**Proteome of human BT-549 breast cancer cells under DMSO vehicle (rows 1–356 of 7484)**

BT-549 is a human breast carcinoma cell line with a mesenchymal-like, triple-negative phenotype. These cells were given the DMSO vehicle for 24 hours and then lysed whole. They served as the untreated reference in a study of small-molecule degraders derived from the PARP inhibitor rucaparib. These degraders remove PARP1 rather than only blocking its catalytic activity or trapping it on DNA.

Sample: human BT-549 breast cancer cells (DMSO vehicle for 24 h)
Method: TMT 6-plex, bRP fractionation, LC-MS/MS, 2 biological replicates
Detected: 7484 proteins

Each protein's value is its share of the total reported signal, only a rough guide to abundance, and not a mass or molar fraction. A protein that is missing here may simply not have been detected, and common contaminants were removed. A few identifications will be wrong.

1. AHNAK (Neuroblast differentiation-associated protein AHNAK) [0.65%]
2. PLEC (Plectin) [0.57%]
3. FLNA (Filamin-A) [0.45%]
4. HSP90AA1 (Heat shock protein HSP 90-alpha) [0.42%]
5. MYH9 (Myosin-9) [0.41%]
6. DYNC1H1 (Cytoplasmic dynein 1 heavy chain 1) [0.4%]
7. PRKDC (DNA-dependent protein kinase catalytic subunit) [0.36%]
8. ENO1 (Alpha-enolase) [0.35%]
9. VIM (Vimentin) [0.33%]
10. MYH10 (Myosin-10) [0.29%]
11. ACTA2 (Actin, aortic smooth muscle) [0.28%]
12. VCL (Vinculin) [0.26%]
13. EEF2 (Elongation factor 2) [0.25%]
14. LMNA (Prelamin-A/C) [0.24%]
15. SYNE2 (Nesprin-2) [0.23%]
16. GAPDH (Glyceraldehyde-3-phosphate dehydrogenase) [0.23%]
17. TLN1 (Talin-1) [0.23%]
18. HSPA8 (Heat shock cognate 71 kDa protein) [0.22%]
19. MYOF (Myoferlin) [0.22%]
20. PKM (Pyruvate kinase PKM) [0.21%]
21. ACTN4 (Alpha-actinin-4) [0.21%]
22. AHNAK2 (Protein AHNAK2) [0.21%]
23. HSP90B1 (Endoplasmin) [0.21%]
24. TUBA1B (Tubulin alpha-1B chain) [0.2%]
25. SPTAN1 (Spectrin alpha chain, non-erythrocytic 1) [0.2%]
26. ANXA2 (Annexin A2) [0.2%]
27. FLNB (Filamin-B) [0.19%]
28. PARP1 (Poly [ADP-ribose] polymerase 1) [0.19%]
29. PGK1 (Phosphoglycerate kinase 1) [0.18%]
30. HSPA5 (Endoplasmic reticulum chaperone BiP) [0.18%]
31. HNRNPM (Heterogeneous nuclear ribonucleoprotein M) [0.18%]
32. RRBP1 (Ribosome-binding protein 1) [0.18%]
33. FASN (Fatty acid synthase) [0.17%]
34. IQGAP1 (Ras GTPase-activating-like protein IQGAP1) [0.16%]
35. KTN1 (Kinectin) [0.16%]
36. TUBB3 (Tubulin beta-3 chain) [0.16%]
37. VCP (Transitional endoplasmic reticulum ATPase) [0.16%]
38. MSN (Moesin) [0.16%]
39. HSPA9 (Stress-70 protein, mitochondrial) [0.15%]
40. COL12A1 (Collagen alpha-1(XII) chain) [0.15%]
41. MACF1 (Microtubule-actin cross-linking factor 1, isoforms 1/2/3/4/5) [0.15%]
42. RPS27A (Ubiquitin-ribosomal protein eS31 fusion protein) [0.14%]
43. PPIA (Peptidyl-prolyl cis-trans isomerase A) [0.14%]
44. UTRN (Utrophin) [0.14%]
45. NCL (Nucleolin) [0.14%]
46. CLTC (Clathrin heavy chain 1) [0.14%]
47. P4HB (Protein disulfide-isomerase) [0.14%]
48. TPR (Nucleoprotein TPR) [0.13%]
49. HSPD1 (60 kDa heat shock protein, mitochondrial) [0.13%]
50. SPTBN1 (Spectrin beta chain, non-erythrocytic 1) [0.13%]
51. YWHAE (14-3-3 protein epsilon) [0.13%]
52. ANXA5 (Annexin A5) [0.13%]
53. HSPA4 (Heat shock 70 kDa protein 4) [0.13%]
54. FAT1 (Protocadherin Fat 1) [0.13%]
55. CFL1 (Cofilin-1) [0.13%]
56. NUMA1 (Nuclear mitotic apparatus protein 1) [0.13%]
57. PRPF8 (Pre-mRNA-processing-splicing factor 8) [0.13%]
58. MAP1B (Microtubule-associated protein 1B) [0.12%]
59. LRPPRC (Leucine-rich PPR motif-containing protein, mitochondrial) [0.12%]
60. EPRS1 (Bifunctional glutamate/proline--tRNA ligase) [0.12%]
61. ALDOA (Fructose-bisphosphate aldolase A) [0.12%]
62. LMNB1 (Lamin-B1) [0.12%]
63. STIP1 (Stress-induced-phosphoprotein 1) [0.12%]
64. RANBP2 (E3 SUMO-protein ligase RanBP2) [0.12%]
65. ANPEP (Aminopeptidase N) [0.12%]
66. MAP4 (Microtubule-associated protein 4) [0.12%]
67. PDIA4 (Protein disulfide-isomerase A4) [0.12%]
68. CCT8 (T-complex protein 1 subunit theta) [0.12%]
69. LDHA (L-lactate dehydrogenase A chain) [0.12%]
70. HDLBP (Vigilin) [0.12%]
71. ACLY (ATP-citrate synthase) [0.11%]
72. PYGL (Glycogen phosphorylase, liver form) [0.11%]
73. HUWE1 (E3 ubiquitin-protein ligase HUWE1) [0.11%]
74. SUPT16H (FACT complex subunit SPT16) [0.11%]
75. CANX (Calnexin) [0.11%]
76. PDIA3 (Protein disulfide-isomerase A3) [0.11%]
77. EIF3A (Eukaryotic translation initiation factor 3 subunit A) [0.11%]
78. TKT (Transketolase) [0.11%]
79. ANXA6 (A6NN80_HUMAN Annexin) [0.11%]
80. CCT7 (T-complex protein 1 subunit eta) [0.11%]
81. PFN1 (Profilin-1) [0.11%]
82. MTHFD1 (C-1-tetrahydrofolate synthase, cytoplasmic) [0.1%]
83. CCT5 (T-complex protein 1 subunit epsilon) [0.1%]
84. RDX (Radixin) [0.1%]
85. GOLGB1 (Golgin subfamily B member 1) [0.1%]
86. UBA1 (Ubiquitin-like modifier-activating enzyme 1) [0.1%]
87. HNRNPU (Heterogeneous nuclear ribonucleoprotein U) [0.099%]
88. SNRNP200 (U5 small nuclear ribonucleoprotein 200 kDa helicase) [0.099%]
89. HSP90AB1 (Heat shock protein HSP 90-beta) [0.099%]
90. PRDX1 (Peroxiredoxin-1) [0.097%]
91. DST (Dystonin) [0.096%]
92. TOP2B (DNA topoisomerase 2-beta) [0.096%]
93. DHX9 (ATP-dependent RNA helicase A) [0.096%]
94. ANXA1 (Annexin A1) [0.095%]
95. LGALS1 (Galectin-1) [0.094%]
96. NONO (Non-POU domain-containing octamer-binding protein) [0.094%]
97. ATP5F1A (ATP synthase F(1) complex subunit alpha, mitochondrial) [0.093%]
98. ACACA (Acetyl-CoA carboxylase 1) [0.093%]
99. POTEF (POTE ankyrin domain family member F) [0.091%]
100. EEF1A2 (Elongation factor 1-alpha 2) [0.089%]
101. HSPH1 (Heat shock protein 105 kDa) [0.089%]
102. ACTN1 (Alpha-actinin-1) [0.087%]
103. MDH2 (Malate dehydrogenase, mitochondrial) [0.087%]
104. SND1 (Staphylococcal nuclease domain-containing protein 1) [0.086%]
105. GANAB (Neutral alpha-glucosidase AB) [0.086%]
106. TFRC (Transferrin receptor protein 1) [0.086%]
107. AHCY (Adenosylhomocysteinase) [0.086%]
108. EIF4G1 (Eukaryotic translation initiation factor 4 gamma 1) [0.086%]
109. EEF1G (Elongation factor 1-gamma) [0.085%]
110. DPYSL2 (Dihydropyrimidinase-related protein 2) [0.085%]
111. GPI (Glucose-6-phosphate isomerase) [0.085%]
112. HNRNPK (Heterogeneous nuclear ribonucleoprotein K) [0.085%]
113. CKAP5 (Cytoskeleton-associated protein 5) [0.085%]
114. ILF3 (Interleukin enhancer-binding factor 3) [0.085%]
115. NUDC (Nuclear migration protein nudC) [0.084%]
116. RPL5 (Large ribosomal subunit protein uL18) [0.084%]
117. GTF2I (General transcription factor II-I) [0.084%]
118. PPIB (Peptidyl-prolyl cis-trans isomerase B) [0.084%]
119. RPS2 (Small ribosomal subunit protein uS5) [0.084%]
120. AARS1 (Alanine--tRNA ligase, cytoplasmic) [0.083%]
121. DDX46 (Probable ATP-dependent RNA helicase DDX46) [0.083%]
122. RPS3A (Small ribosomal subunit protein eS1) [0.083%]
123. SMC2 (Structural maintenance of chromosomes protein 2) [0.083%]
124. SERPINH1 (Serpin H1) [0.082%]
125. YARS1 (Tyrosine--tRNA ligase, cytoplasmic) [0.082%]
126. COPA (Coatomer subunit alpha) [0.082%]
127. TUBB2A (Tubulin beta-2A chain) [0.082%]
128. HNRNPA2B1 (Heterogeneous nuclear ribonucleoproteins A2/B1) [0.081%]
129. CALR (Calreticulin) [0.081%]
130. MYO1B (Unconventional myosin-Ib) [0.081%]
131. H2BC18 (Histone H2B type 2-F) [0.081%]
132. YWHAZ (14-3-3 protein zeta/delta) [0.081%]
133. SMC4 (Structural maintenance of chromosomes protein 4) [0.081%]
134. NME2 (Nucleoside diphosphate kinase B) [0.08%]
135. ADAR (Double-stranded RNA-specific adenosine deaminase) [0.08%]
136. PDCD6IP (Programmed cell death 6-interacting protein) [0.079%]
137. PRRC2C (Protein PRRC2C) [0.079%]
138. XRCC6 (X-ray repair cross-complementing protein 6) [0.078%]
139. HMGB1 (High mobility group protein B1) [0.078%]
140. RPL4 (Large ribosomal subunit protein uL4) [0.078%]
141. EEF1A1 (Elongation factor 1-alpha 1) [0.077%]
142. CUL4B (Cullin-4B) [0.077%]
143. DDX17 (Probable ATP-dependent RNA helicase DDX17) [0.076%]
144. FKBP4 (Peptidyl-prolyl cis-trans isomerase FKBP4) [0.076%]
145. NPM1 (Nucleophosmin) [0.076%]
146. PLS3 (Plastin-3) [0.076%]
147. EEA1 (Early endosome antigen 1) [0.076%]
148. H3C1 (Histone H3.1) [0.076%]
149. TAGLN2 (Transgelin-2) [0.075%]
150. LAMC1 (Laminin subunit gamma-1) [0.075%]
151. PSMD2 (26S proteasome non-ATPase regulatory subunit 2) [0.075%]
152. LARS1 (Leucine--tRNA ligase, cytoplasmic) [0.075%]
153. IMMT (MICOS complex subunit MIC60) [0.074%]
154. MKI67 (Proliferation marker protein Ki-67) [0.074%]
155. LDHB (L-lactate dehydrogenase B chain) [0.074%]
156. CCT2 (T-complex protein 1 subunit beta) [0.074%]
157. CCT6A (T-complex protein 1 subunit zeta) [0.073%]
158. IGF2R (Cation-independent mannose-6-phosphate receptor) [0.073%]
159. GCN1 (Stalled ribosome sensor GCN1) [0.073%]
160. TOP1 (DNA topoisomerase 1) [0.073%]
161. TPM3 (Tropomyosin alpha-3 chain) [0.073%]
162. DDB1 (DNA damage-binding protein 1) [0.073%]
163. LAMB1 (Laminin subunit beta-1) [0.072%]
164. CCT3 (T-complex protein 1 subunit gamma) [0.072%]
165. CAP1 (Adenylyl cyclase-associated protein 1) [0.072%]
166. RPL3 (Large ribosomal subunit protein uL3) [0.071%]
167. RPS4X (Small ribosomal subunit protein eS4, X isoform) [0.071%]
168. ACTB (Actin, cytoplasmic 1) [0.071%]
169. H4C1 (Histone H4) [0.071%]
170. CSE1L (Exportin-2) [0.071%]
171. NAA15 (N-alpha-acetyltransferase 15, NatA auxiliary subunit) [0.071%]
172. RPS3 (Small ribosomal subunit protein uS3) [0.071%]
173. ITGB1 (Integrin beta-1) [0.07%]
174. CTNNA1 (Catenin alpha-1) [0.07%]
175. SFPQ (Splicing factor, proline- and glutamine-rich) [0.07%]
176. TCP1 (T-complex protein 1 subunit alpha) [0.069%]
177. COPB2 (Coatomer subunit beta') [0.069%]
178. KIF5B (Kinesin-1 heavy chain) [0.069%]
179. PCM1 (Pericentriolar material 1 protein) [0.069%]
180. XRCC5 (X-ray repair cross-complementing protein 5) [0.069%]
181. AP2B1 (AP-2 complex subunit beta) [0.068%]
182. TNC (Tenascin) [0.068%]
183. HK1 (Hexokinase-1) [0.068%]
184. CORO1C (Coronin-1C) [0.068%]
185. SSB (Lupus La protein) [0.067%]
186. UBR4 (E3 ubiquitin-protein ligase UBR4) [0.067%]
187. RAD50 (DNA repair protein RAD50) [0.066%]
188. MVP (Major vault protein) [0.066%]
189. P4HA1 (Prolyl 4-hydroxylase subunit alpha-1) [0.065%]
190. PLOD1 (Procollagen-lysine,2-oxoglutarate 5-dioxygenase 1) [0.065%]
191. ALDH18A1 (Delta-1-pyrroline-5-carboxylate synthase) [0.065%]
192. CCT4 (T-complex protein 1 subunit delta) [0.065%]
193. DDX3X (ATP-dependent RNA helicase DDX3X) [0.065%]
194. RBMX (RNA-binding motif protein, X chromosome) [0.065%]
195. CTTN (Src substrate cortactin) [0.065%]
196. TOP2A (DNA topoisomerase 2-alpha) [0.065%]
197. HNRNPC (G3V2Q1_HUMAN Heterogeneous nuclear ribonucleoproteins C1/C2) [0.064%]
198. SF3B3 (Splicing factor 3B subunit 3) [0.064%]
199. NASP (Nuclear autoantigenic sperm protein) [0.064%]
200. IARS1 (Isoleucine--tRNA ligase, cytoplasmic) [0.064%]
201. DDX21 (Nucleolar RNA helicase 2) [0.064%]
202. SLK (STE20-like serine/threonine-protein kinase) [0.064%]
203. PABPC4 (Polyadenylate-binding protein 4) [0.064%]
204. KHSRP (Far upstream element-binding protein 2) [0.063%]
205. TAGLN (Transgelin) [0.063%]
206. TCOF1 (Treacle protein) [0.063%]
207. H1-5 (Histone H1.5) [0.063%]
208. MATR3 (Matrin-3) [0.063%]
209. TPI1 (Triosephosphate isomerase) [0.063%]
210. HARS1 (Histidine--tRNA ligase, cytoplasmic) [0.063%]
211. NIBAN1 (Protein Niban 1) [0.062%]
212. TLN2 (Talin-2) [0.062%]
213. PRKCSH (K7ELL7_HUMAN Glucosidase 2 subunit beta) [0.062%]
214. PYGB (Glycogen phosphorylase, brain form) [0.062%]
215. SLC25A6 (ADP/ATP translocase 3) [0.062%]
216. HSPA1A (HSP71_HUMAN Heat shock 70 kDa protein 1A/1B) [0.062%]
217. NAMPT (Nicotinamide phosphoribosyltransferase) [0.061%]
218. PAFAH1B1 (Platelet-activating factor acetylhydrolase IB subunit beta) [0.061%]
219. COL3A1 (Collagen alpha-1(III) chain) [0.061%]
220. SF3B1 (Splicing factor 3B subunit 1) [0.061%]
221. NUP93 (Nuclear pore complex protein Nup93) [0.061%]
222. ATP1A1 (Sodium/potassium-transporting ATPase subunit alpha-1) [0.061%]
223. HYOU1 (Hypoxia up-regulated protein 1) [0.061%]
224. EIF4A2 (Eukaryotic initiation factor 4A-II) [0.061%]
225. CHD4 (Chromodomain-helicase-DNA-binding protein 4) [0.061%]
226. VDAC1 (Non-selective voltage-gated ion channel VDAC1) [0.061%]
227. LRP1 (Prolow-density lipoprotein receptor-related protein 1) [0.061%]
228. FLNC (Filamin-C) [0.061%]
229. PABPC1 (Polyadenylate-binding protein 1) [0.061%]
230. CLIP1 (CAP-Gly domain-containing linker protein 1) [0.061%]
231. KPNB1 (Importin subunit beta-1) [0.06%]
232. HSD17B4 (Peroxisomal multifunctional enzyme type 2) [0.06%]
233. SMC3 (Structural maintenance of chromosomes protein 3) [0.06%]
234. CNN3 (Calponin-3) [0.06%]
235. WDR1 (WD repeat-containing protein 1) [0.06%]
236. CAND1 (Cullin-associated NEDD8-dissociated protein 1) [0.06%]
237. HNRNPR (Heterogeneous nuclear ribonucleoprotein R) [0.06%]
238. TRIP11 (Thyroid receptor-interacting protein 11) [0.06%]
239. PSIP1 (PC4 and SFRS1-interacting protein) [0.06%]
240. DCTN1 (Dynactin subunit 1) [0.06%]
241. FERMT2 (Fermitin family homolog 2) [0.059%]
242. RPL13A (Large ribosomal subunit protein uL13) [0.059%]
243. NPEPPS (Puromycin-sensitive aminopeptidase) [0.059%]
244. PGAM1 (Phosphoglycerate mutase 1) [0.059%]
245. PSMC2 (26S proteasome regulatory subunit 7) [0.059%]
246. PFKP (ATP-dependent 6-phosphofructokinase, platelet type) [0.059%]
247. HNRNPF (Heterogeneous nuclear ribonucleoprotein F) [0.059%]
248. LMNB2 (J9JID7_HUMAN Lamin B2, isoform CRA_a) [0.059%]
249. LARP1 (La-related protein 1) [0.058%]
250. HNRNPUL2 (Heterogeneous nuclear ribonucleoprotein U-like protein 2) [0.058%]
251. DDX1 (ATP-dependent RNA helicase DDX1) [0.058%]
252. IPO5 (Importin-5) [0.057%]
253. UAP1 (UDP-N-acetylhexosamine pyrophosphorylase) [0.057%]
254. CAD (Multifunctional protein CAD) [0.057%]
255. DOCK7 (Dedicator of cytokinesis protein 7) [0.057%]
256. PGM1 (Phosphoglucomutase-1) [0.057%]
257. GSN (Gelsolin) [0.057%]
258. BAZ1B (Tyrosine-protein kinase BAZ1B) [0.057%]
259. JAK1 (Tyrosine-protein kinase JAK1) [0.057%]
260. SSRP1 (FACT complex subunit SSRP1) [0.056%]
261. EIF5B (Eukaryotic translation initiation factor 5B) [0.056%]
262. SMARCA1 (SWI/SNF-related matrix-associated actin-dependent regulator of chromatin subfamily A member 1) [0.056%]
263. FUBP1 (Far upstream element-binding protein 1) [0.056%]
264. CALD1 (Caldesmon) [0.056%]
265. SERBP1 (SERPINE1 mRNA-binding protein 1) [0.056%]
266. XRN2 (5'-3' exoribonuclease 2) [0.055%]
267. LAMA5 (Laminin subunit alpha-5) [0.055%]
268. MYO18A (Unconventional myosin-XVIIIa) [0.055%]
269. HNRNPL (Heterogeneous nuclear ribonucleoprotein L) [0.055%]
270. DIDO1 (Death-inducer obliterator 1) [0.055%]
271. GART (Trifunctional purine biosynthetic protein adenosine-3) [0.055%]
272. EIF2S3 (Eukaryotic translation initiation factor 2 subunit 3) [0.055%]
273. CAVIN1 (Caveolae-associated protein 1) [0.055%]
274. EZR (Ezrin) [0.055%]
275. ALDH7A1 (Alpha-aminoadipic semialdehyde dehydrogenase) [0.055%]
276. TAX1BP1 (Tax1-binding protein 1) [0.055%]
277. RARS1 (Arginine--tRNA ligase, cytoplasmic) [0.055%]
278. TRAP1 (Heat shock protein 75 kDa, mitochondrial) [0.054%]
279. DNM2 (Dynamin-2) [0.054%]
280. PDS5B (Sister chromatid cohesion protein PDS5 homolog B) [0.054%]
281. CAPZB (F-actin-capping protein subunit beta) [0.054%]
282. HADHA (Trifunctional enzyme subunit alpha, mitochondrial) [0.054%]
283. DNMT1 (DNA (cytosine-5)-methyltransferase 1) [0.054%]
284. NSF (Vesicle-fusing ATPase) [0.054%]
285. TUFM (Elongation factor Tu, mitochondrial) [0.054%]
286. GARS1 (Glycine--tRNA ligase) [0.054%]
287. MCM7 (DNA replication licensing factor MCM7) [0.053%]
288. G6PD (Glucose-6-phosphate 1-dehydrogenase) [0.053%]
289. IDH2 (Isocitrate dehydrogenase [NADP], mitochondrial) [0.053%]
290. AP3B1 (AP-3 complex subunit beta-1) [0.053%]
291. TCERG1 (Transcription elongation regulator 1) [0.053%]
292. TRIM28 (Transcription intermediary factor 1-beta) [0.053%]
293. BCAP31 (B-cell receptor-associated protein 31) [0.053%]
294. DARS1 (Aspartate--tRNA ligase, cytoplasmic) [0.053%]
295. SMC1A (Structural maintenance of chromosomes protein 1A) [0.053%]
296. SACS (Sacsin) [0.053%]
297. SF3B2 (Splicing factor 3B subunit 2) [0.053%]
298. INA (Alpha-internexin) [0.053%]
299. MYO1C (Unconventional myosin-Ic) [0.053%]
300. ACIN1 (E7EQT4_HUMAN Apoptotic chromatin condensation inducer in the nucleus) [0.053%]
301. G3BP1 (Ras GTPase-activating protein-binding protein 1) [0.052%]
302. H1-3 (Histone H1.3) [0.052%]
303. NNT (NAD(P) transhydrogenase, mitochondrial) [0.052%]
304. MSH2 (DNA mismatch repair protein Msh2) [0.052%]
305. YWHAG (14-3-3 protein gamma) [0.052%]
306. TPP2 (Tripeptidyl-peptidase 2) [0.052%]
307. SMCHD1 (Structural maintenance of chromosomes flexible hinge domain-containing protein 1) [0.052%]
308. PLAA (Phospholipase A-2-activating protein) [0.052%]
309. ECPAS (Proteasome adapter and scaffold protein ECM29) [0.052%]
310. CCAR2 (Cell cycle and apoptosis regulator protein 2) [0.052%]
311. EFTUD2 (116 kDa U5 small nuclear ribonucleoprotein component) [0.052%]
312. ATP6V1A (V-type proton ATPase catalytic subunit A) [0.052%]
313. PAICS (Bifunctional phosphoribosylaminoimidazole carboxylase/phosphoribosylaminoimidazole succinocarboxamide synthetase) [0.052%]
314. EEF1D (Elongation factor 1-delta) [0.052%]
315. SLC25A24 (Mitochondrial adenyl nucleotide antiporter SLC25A24) [0.052%]
316. NIBAN2 (Protein Niban 2) [0.052%]
317. CACYBP (Calcyclin-binding protein) [0.052%]
318. ESYT1 (Extended synaptotagmin-1) [0.051%]
319. STMN1 (Stathmin) [0.051%]
320. RACK1 (Small ribosomal subunit protein RACK1) [0.051%]
321. ATP2A2 (Sarcoplasmic/endoplasmic reticulum calcium ATPase 2) [0.051%]
322. APP (Amyloid-beta precursor protein) [0.051%]
323. EIF2S2 (Eukaryotic translation initiation factor 2 subunit 2) [0.051%]
324. PSMD1 (26S proteasome non-ATPase regulatory subunit 1) [0.051%]
325. USP9X (Ubiquitin carboxyl-terminal hydrolase 9X) [0.051%]
326. GEMIN5 (Gem-associated protein 5) [0.051%]
327. CNOT1 (CCR4-NOT transcription complex subunit 1) [0.051%]
328. RPN1 (Dolichyl-diphosphooligosaccharide--protein glycosyltransferase subunit 1) [0.051%]
329. CDC37 (Hsp90 co-chaperone Cdc37) [0.051%]
330. HSPE1 (10 kDa heat shock protein, mitochondrial) [0.051%]
331. HNRNPA3 (Heterogeneous nuclear ribonucleoprotein A3) [0.051%]
332. HTATSF1 (17S U2 SnRNP complex component HTATSF1) [0.051%]
333. EIF4B (Eukaryotic translation initiation factor 4B) [0.05%]
334. MAT2A (S-adenosylmethionine synthase isoform type-2) [0.05%]
335. NOLC1 (Nucleolar and coiled-body phosphoprotein 1) [0.05%]
336. CEP170 (Centrosomal protein of 170 kDa) [0.05%]
337. TPM2 (Tropomyosin beta chain) [0.05%]
338. NSUN2 (RNA cytosine C(5)-methyltransferase NSUN2) [0.05%]
339. EIF3C (Eukaryotic translation initiation factor 3 subunit C) [0.05%]
340. ACAT1 (Acetyl-CoA acetyltransferase, mitochondrial) [0.05%]
341. DHX30 (ATP-dependent RNA helicase DHX30) [0.05%]
342. USO1 (General vesicular transport factor p115) [0.05%]
343. RPL13 (Large ribosomal subunit protein eL13) [0.05%]
344. SRSF1 (Serine/arginine-rich splicing factor 1) [0.05%]
345. THRAP3 (Thyroid hormone receptor-associated protein 3) [0.05%]
346. DDX5 (Probable ATP-dependent RNA helicase DDX5) [0.05%]
347. VDAC3 (Non-selective voltage-gated ion channel VDAC3) [0.05%]
348. ATP5F1B (ATP synthase F(1) complex subunit beta, mitochondrial) [0.05%]
349. GMPS (GMP synthase [glutamine-hydrolyzing]) [0.049%]
350. BCLAF1 (Bcl-2-associated transcription factor 1) [0.049%]
351. MCM3 (DNA replication licensing factor MCM3) [0.049%]
352. PCNA (Proliferating cell nuclear antigen) [0.049%]
353. FKBP10 (Peptidyl-prolyl cis-trans isomerase FKBP10) [0.049%]
354. LONP1 (Lon protease homolog, mitochondrial) [0.049%]
355. PGD (6-phosphogluconate dehydrogenase, decarboxylating) [0.049%]
356. RPA1 (Replication protein A 70 kDa DNA-binding subunit) [0.049%]

Large cytoskeletal and scaffold proteins lead the list, including AHNAK, plectin, filamin A, non-muscle myosin-9 and dynein heavy chain, alongside glycolytic enzymes and chaperones. Vimentin and smooth-muscle actin rank high, which fits the line's mesenchymal character. PARP1, the target of the degraders, is itself among the more abundant proteins in these untreated cells.